## TSPAN3 – Tetraspanin, Sus scrofa

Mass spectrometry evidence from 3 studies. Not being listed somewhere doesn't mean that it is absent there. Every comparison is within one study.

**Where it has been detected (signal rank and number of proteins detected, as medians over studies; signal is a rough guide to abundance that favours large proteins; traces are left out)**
- pancreas: rank 730 of 6900 (1 study)
- pituitary gland: rank 1800 of 6400 (1 study)
- pancreatic ductal organoids: rank 3200 of 8300 (1 study)